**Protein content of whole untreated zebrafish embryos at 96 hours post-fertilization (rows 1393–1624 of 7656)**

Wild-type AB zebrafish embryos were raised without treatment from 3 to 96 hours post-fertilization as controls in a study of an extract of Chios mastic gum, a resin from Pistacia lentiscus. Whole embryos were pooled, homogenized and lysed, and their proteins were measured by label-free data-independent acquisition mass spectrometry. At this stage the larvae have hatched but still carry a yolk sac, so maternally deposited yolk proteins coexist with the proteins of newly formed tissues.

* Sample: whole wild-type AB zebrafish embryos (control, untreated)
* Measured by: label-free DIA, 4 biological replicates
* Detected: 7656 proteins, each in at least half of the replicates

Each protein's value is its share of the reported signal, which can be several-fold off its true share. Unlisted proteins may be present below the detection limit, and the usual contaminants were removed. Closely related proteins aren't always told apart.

fubp3 (Far upstream element-binding protein 3): 63 ppm; sept7b (Septin): 63 ppm; zgc:92716 (Proteasome subunit alpha type): 62 ppm; flnca (Filamin C, gamma a (actin-binding protein 280)): 62 ppm; cltcb (Clathrin heavy chain): 62 ppm; fc08b04 (Dynein light intermediate chain): 62 ppm; ik:tdsubc_2a8 (UDP-glucose 6-dehydrogenase): 62 ppm; arid1aa (AT-rich interactive domain-containing protein 1A isoform X1): 62 ppm; LOC100536860 (Zona pellucida sperm-binding protein 3): 62 ppm; nipsnap2 (Protein NipSnap homolog 2): 62 ppm; wu:fa18f04 (Small nuclear ribonucleoprotein Sm D3): 62 ppm; zgc:114184 (Troponin T2d, cardiac): 62 ppm.
wu:fb39a11 (NADH dehydrogenase [ubiquinone] 1 alpha subcomplex subunit 10, mitochondrial): 62 ppm; zgc:158777 (2-oxoisovalerate dehydrogenase subunit beta, mitochondrial): 62 ppm; cd81 (Tetraspanin): 62 ppm; im:6788778 (Collagen type II, alpha-1b): 62 ppm; fb37h12 (Branched-chain-amino-acid aminotransferase): 62 ppm; sec24d (Protein transport protein Sec24D isoform X1): 62 ppm; mcts1 (Malignant T-cell-amplified sequence 1): 62 ppm; eci2 (Enoyl-CoA delta isomerase 2, mitochondrial): 62 ppm; zgc:86833 (26S proteasome non-ATPase regulatory subunit 4): 62 ppm; lyst (Lysosomal-trafficking regulator isoform X1): 62 ppm; atp1b4 (Sodium/potassium-transporting ATPase subunit beta): 61 ppm; zgc:103663 (Transporter): 61 ppm.
casp6 (Casp6 protein): 61 ppm; im:7150505 (Lipase maturation factor): 61 ppm; scp2 (Sterol carrier protein 2): 61 ppm; tkta (Transketolase a): 61 ppm; wu:fi23f10 (Ceruloplasmin): 61 ppm; im:7153900 (Glutamine synthetase): 61 ppm; ssbp1 (Single-stranded DNA-binding protein, mitochondrial): 61 ppm; wu:fc55d12 (LSM14A mRNA-processing body assembly factor b): 61 ppm; fc22d10 (Cleavage stimulation factor 50 kDa subunit): 61 ppm; fa02e02 (X-prolyl aminopeptidase (aminopeptidase P) 1, soluble): 61 ppm; rab5a (RAB5A, member RAS oncogene family): 61 ppm; eif3l (Eukaryotic translation initiation factor 3 subunit L): 61 ppm.
fb52d04 (Acyl-Coenzyme A dehydrogenase, very long chain): 61 ppm; trrap (Transformation/transcription domain-associated protein): 61 ppm; cars (cysteine--tRNA ligase): 61 ppm; Lama2 (Laminin alpha 2 chain short splice variant): 61 ppm; zgc:92887 (Surfeit locus protein 4): 61 ppm; fj36f06 (Succinyl-CoA:3-ketoacid-coenzyme A transferase): 61 ppm; vps36 (Vacuolar protein-sorting-associated protein 36): 61 ppm; wu:fb64b04 (Dipeptidyl peptidase 3): 61 ppm; thy1 (ribonuclease H): 61 ppm; tle3a/tle3b (Transducin-like enhancer protein 3-A): 61 ppm; nhp2 (H/ACA ribonucleoprotein complex subunit 2-like protein): 61 ppm; dspa (Desmoplakin-A): 61 ppm.
tmem263 (Transmembrane protein 263): 60 ppm; timm13 (Mitochondrial import inner membrane translocase subunit Tim13): 60 ppm; ddah1 (dimethylargininase): 60 ppm; im:7151238 (Nuclear pore complex protein Nup98-Nup96): 60 ppm; scrib (Protein scribble homolog): 60 ppm; wu:fc09d08 (hexokinase): 60 ppm; myh14 (Myosin-10 isoform X1): 60 ppm; zgc:86828 (Actin-related protein 2/3 complex subunit 3): 60 ppm; NAPA (Alpha-soluble NSF attachment protein): 60 ppm; zgc:123293 (Sorting nexin-2): 60 ppm; fermt2 (Fermitin family homolog 2): 60 ppm; zgc:123103 (Zgc:123103): 60 ppm.
wu:fy34f10 (PDZ and LIM domain 1 (Elfin)): 60 ppm; fbln1 (Fibulin-1): 60 ppm; si:ch73-305o9.2 (Protein tyrosine phosphatase 4A2a): 60 ppm; zgc:136367 (Acyl-CoA dehydrogenase family member 9, mitochondrial): 59 ppm; mapta (Microtubule-associated protein): 59 ppm; zgc:66343 (Beta-synuclein): 59 ppm; slc16a8 (Pdgfa-associated protein 1a): 59 ppm; rala (small monomeric GTPase): 59 ppm; gstm3 (glutathione transferase): 59 ppm; capns1 (Calpain small subunit 1): 59 ppm; chd3 (DNA helicase): 59 ppm; cb954 (DnaJ heat shock protein family (Hsp40) member B11): 59 ppm.
JAM (Junctional adhesion molecule A): 59 ppm; wu:fc12e09 (Clathrin interactor 1): 59 ppm; wu:fc39a05 (ATP-binding cassette sub-family F member 1): 59 ppm; plbd2 (Phospholipase B-like): 59 ppm; ube2k (E2 ubiquitin-conjugating enzyme): 59 ppm; vdp (General vesicular transport factor p115): 59 ppm; myoz2 (Myozenin 2): 59 ppm; dpysl2a (Dihydropyrimidinase-related protein 2): 59 ppm; pdxp (Pyridoxal (pyridoxine, vitamin B6) phosphatase): 59 ppm; matr3l1.1 (Matrin 3-like 1.1 isoform X1): 58 ppm; csnk2b (Casein kinase II subunit beta): 58 ppm; stim2a (Stromal interaction molecule 2 isoform X1): 58 ppm, seen in 3 of 4.
mdk2 (Midkine b): 58 ppm; cb678 (DNA polymerase): 58 ppm; im:6909654 (Paraoxonase): 58 ppm; cb348 (FRAS1-related extracellular matrix protein 3 precursor): 58 ppm; hmn (glutamine--fructose-6-phosphate transaminase (isomerizing)): 58 ppm; prkcsh (Glucosidase 2 subunit beta): 58 ppm; flncb (Filamin C, gamma b (actin-binding protein 280)): 58 ppm; si:ch211-235e9.8 (Protein MGARP isoform X3): 58 ppm; cul9 (Cullin-9): 58 ppm; bms1l (BMS1 ribosome biogenesis factor): 58 ppm; fb24d03 (Pinin): 58 ppm; dmgdh (Dimethylglycine dehydrogenase, mitochondrial): 58 ppm.
fj49f11 (NADH dehydrogenase [ubiquinone] 1 beta subcomplex subunit 4): 58 ppm; nt5c2b (Cytosolic purine 5'-nucleotidase isoform X1): 58 ppm; fj46e08 (Serine/threonine-protein phosphatase): 58 ppm; zgc:63976 (Aminoacyl tRNA synthase complex-interacting multifunctional protein 2): 58 ppm; wu:fa97d12 (Serpin H1 precursor): 58 ppm; celf2 (CUGBP Elav-like family member 2): 58 ppm; tcirg1 (V-type proton ATPase subunit a): 58 ppm; pgm3 (Phosphoacetylglucosamine mutase): 58 ppm; fb33d09 (Importin-7): 57 ppm; cse1l (Exportin-2): 57 ppm; mybpc3 (Myosin-binding protein C, cardiac-type isoform X1): 57 ppm; zgc:112496 (Uncharacterized protein LOC541336): 57 ppm, seen in 3 of 4.
ncoa5 (Nuclear receptor coactivator 5 isoform X1): 57 ppm; add2 (Adducin 2 (beta)): 57 ppm; si:dkey-100n23.3 (Sentrin-specific protease 7): 57 ppm, seen in 3 of 4; wu:fa20e05 (Alpha II-spectrin): 57 ppm; gpt2l (Alanine aminotransferase 2-like): 57 ppm; agla (Glycogen debranching enzyme): 57 ppm; zgc:63701 (Glycogen [starch] synthase): 57 ppm; SERCA2 (Calcium-transporting ATPase): 57 ppm; phf8 (Histone lysine demethylase PHF8): 57 ppm; celf3 (CUGBP Elav-like family member 3): 57 ppm; wu:fj77f08 (Regulator of chromosome condensation): 57 ppm; si:ch211-147c1.2 (EH domain-containing protein 3): 57 ppm.
si:ch1073-55a19.2 (E3 SUMO-protein ligase RanBP2 isoform X1): 57 ppm; zgc:65780 (Methylosome protein 50): 57 ppm; fgfbp2b (Fibroblast growth factor binding protein 2b): 57 ppm; nop10 (H/ACA ribonucleoprotein complex subunit 3): 57 ppm; supt5h (Transcription elongation factor SPT5): 57 ppm; txndc4 (Endoplasmic reticulum protein 44): 56 ppm; cdv3 (Protein CDV3 homolog): 56 ppm; atp5i (ATP synthase subunit e, mitochondrial): 56 ppm; stoml3 (Stomatin (EPB72)-like 3a): 56 ppm; fj99h01 (Metastasis-associated 1 family, member 3): 56 ppm; zgc:101621 (Sterol carrier protein 2b): 56 ppm; fuca1 (Alpha-L-fucosidase): 56 ppm.
wu:fd12b08 (SAFB-like transcription modulator): 56 ppm; serpina1 (Serine proteinase inhibitor, clade A, member 1 isoform X1): 56 ppm; MIF (Macrophage migration inhibitory factor): 56 ppm; smarcb1a (SWI/SNF-related matrix-associated actin-dependent regulator of chromatin subfamily B member 1-A): 56 ppm; CH73-41E3.3 (Large ribosomal subunit protein uL16m): 56 ppm; capn2l (Calpain 2, (m/II) large subunit,-like): 56 ppm; aass (Alpha-aminoadipic semialdehyde synthase, mitochondrial): 56 ppm; fa14h03 (Complement component 1 Q subcomponent-binding protein, mitochondrial): 56 ppm; pdlim3b (PDZ and LIM domain protein 3 isoform X1): 56 ppm; itsn1 (Intersectin-1 isoform X1): 56 ppm; cacnb1 (Voltage-dependent L-type calcium channel subunit beta-1): 56 ppm; ak3l1 (GTP:AMP phosphotransferase AK3, mitochondrial): 56 ppm.
si:dkey-56m19.5 (Fibrous sheath CABYR-binding protein): 56 ppm; slc25a24 (Mitochondrial adenyl nucleotide antiporter SLC25A24): 56 ppm; zgc:103508 (Chromatin complexes subunit BAP18): 56 ppm; carmil2 (CARMIL2): 56 ppm; zgc:109906 (Calpain 2, (M/II) large subunit b): 55 ppm; Pmscl2 (Exosome component 10): 55 ppm; sub1 (Activated RNA polymerase II transcriptional coactivator p15): 55 ppm; mut (Methylmalonyl-CoA mutase, mitochondrial): 55 ppm; gefiltin (Internexin neuronal intermediate filament protein, alpha b): 55 ppm; zgc:86751 (Prostaglandin E synthase 3): 55 ppm; gpd1l (Glycerol-3-phosphate dehydrogenase 1-like protein): 55 ppm; sephs1 (Selenide, water dikinase 1): 55 ppm.
zgc:92890 (Gamma-soluble NSF attachment protein): 55 ppm; mydgf (Myeloid-derived growth factor): 55 ppm; chchd2l (Chchd2l protein): 55 ppm; fd20g07 (Caveolae-associated protein 1b): 55 ppm; adi1 (Acireductone dioxygenase): 55 ppm; arfgap2 (ADP-ribosylation factor GTPase-activating protein 2 isoform X1): 55 ppm; prxl2b (Prostamide/prostaglandin F synthase): 55 ppm; isoc1 (Isochorismatase domain-containing protein 1): 55 ppm; tmem35a (Novel acetylcholine receptor chaperone): 55 ppm; sdpr (Caveolae-associated protein 2a): 55 ppm; cb164 (NOP2 nucleolar protein homolog (yeast)): 55 ppm; zgc:92380 (Zgc:92380): 55 ppm.
LOC100332095 (La ribonucleoprotein 4Aa): 55 ppm; rnps1 (RNA-binding protein with serine-rich domain 1): 55 ppm; fa56g11 (Alpha-2-macroglobulin-like precursor): 55 ppm; si:dz150f13.2 (Novel protein similar to human splicing factor 3a, subunit 1, 120kD (SF3A1)): 55 ppm; pkp3 (Plakophilin 3a): 55 ppm; wu:fj49c05 (Cytochrome c oxidase subunit 7C, mitochondrial): 55 ppm; twf2 (Twinfilin-2): 55 ppm; si:dkey-205h23.1 (AT-rich interactive domain-containing protein 3): 55 ppm; wu:fb77a09 (Nidogen-2 isoform X1): 55 ppm; pcca (Zinc finger CCCH domain-containing protein 13): 55 ppm; im:7140698 (Protein phosphatase 1 regulatory subunit 14C): 55 ppm; LOC558044 (Spectrin beta chain): 54 ppm.
gbe1b (1,4-alpha-glucan branching enzyme): 54 ppm; LOC110437777 (Acyl-CoA dehydrogenase short/branched chain): 54 ppm; wu:fj60e01 (Crk-like protein): 54 ppm; pycard (Apoptosis-associated speck-like protein containing a CARD): 54 ppm; emc6 (ER membrane protein complex subunit 6): 54 ppm; fam98a (Family with sequence similarity 98 member A): 54 ppm; fj64g01 (LSM7 homolog, U6 small nuclear RNA and mRNA degradation-associated): 54 ppm; fut12 (GDP-fucose protein O-fucosyltransferase 1): 54 ppm; psmd11a (26S proteasome non-ATPase regulatory subunit 11A): 54 ppm; fc21c08 (MICOS complex subunit): 54 ppm; kcmf1 (E3 ubiquitin-protein ligase KCMF1): 54 ppm; fb58f05 (S-formylglutathione hydrolase): 54 ppm.
mttp (Microsomal triglyceride transfer protein large subunit): 54 ppm; zgc:77760 (Mitochondrial carnitine/acylcarnitine carrier protein): 54 ppm; chd9 (DNA helicase): 54 ppm; gnpda2 (Glucosamine-6-phosphate isomerase): 54 ppm; sv2a (Synaptic vesicle glycoprotein 2A): 54 ppm; fb75h12 (Transmembrane 9 superfamily member): 54 ppm; farsl (Phenylalanine--tRNA ligase beta subunit): 54 ppm; plasticin (Peripherin): 54 ppm; zgc:73302 (Vesicle-associated membrane protein 3): 54 ppm; nduf8 (NADH dehydrogenase [ubiquinone] 1 beta subcomplex subunit 8, mitochondrial): 54 ppm; pycr3 (Pyrroline-5-carboxylate reductase 3): 54 ppm; map4k4 (Mitogen-activated protein kinase kinase kinase kinase 4 isoform X1): 54 ppm.
zgc:101071 (Long-chain-fatty-acid--CoA ligase): 54 ppm; LOC100334800 (Microfibril-associated glycoprotein 4-like): 54 ppm; sfrs11 (Serine/arginine-rich splicing factor 11): 54 ppm; tmed2 (Transmembrane emp24 domain-containing protein 2 isoform X1): 54 ppm; im:7137994 (Cartilage intermediate layer protein 1 isoform X1): 53 ppm; Ugt1b7 (UDP glucuronosyltransferase 1 family polypeptide b7 isoform 1): 53 ppm; tln1 (Talin-2 isoform X1): 53 ppm; atp1b3 (Sodium/potassium-transporting ATPase subunit beta): 53 ppm; edc4 (Enhancer of mRNA-decapping protein 4): 53 ppm; atp[a]1A1 (Sodium/potassium-transporting ATPase subunit alpha): 53 ppm; im:7140038 (Prefoldin subunit 3): 53 ppm; brd3 (Bromodomain-containing 3a): 53 ppm.
TAF2G (TAF9 RNA polymerase II, TATA box-binding protein (TBP)-associated factor): 53 ppm; itgb3.2 (Integrin beta): 53 ppm; fa91d04 (Succinate dehydrogenase cytochrome b560 subunit, mitochondrial): 53 ppm; vrk1 (Serine/threonine-protein kinase VRK1): 53 ppm; zp3.2 (Zona pellucida sperm-binding protein 3): 53 ppm; caspb (Caspase b): 53 ppm; akap12 (A kinase (PRKA) anchor protein 12b): 53 ppm; arcn1l (Coatomer subunit delta): 53 ppm; CHUNP6882 (Small nuclear ribonucleoprotein Sm D1): 53 ppm; fb63a09 (Activating signal cointegrator 1 complex subunit 3): 53 ppm; kif3b (Kinesin-like protein KIF3B): 53 ppm; dspb (Desmoplakin-B): 53 ppm.
hm:zehn1486 (Calponin): 53 ppm; sar1a (GTP-binding protein SAR1b-like): 53 ppm; smarca4 (Brahma protein-like protein 1): 53 ppm; zgc:101571 (BUB3 mitotic checkpoint protein): 53 ppm.